**COPS3 COP9 signalosome complex subunit 3 in Felis catus [A0ABI7Y860]**

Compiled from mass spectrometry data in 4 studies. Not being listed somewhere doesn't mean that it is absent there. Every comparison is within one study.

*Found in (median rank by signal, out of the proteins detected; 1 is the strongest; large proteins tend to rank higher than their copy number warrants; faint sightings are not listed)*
  renal cortex	#940 of 2600 (1 study)
  skeletal muscle	#910 of 2100 (1 study)
  oocytes	#1400 of 3200 (1 study)
  blood serum	#1000 of 1600 (1 study)
  renal medulla	#1600 of 2400 (1 study)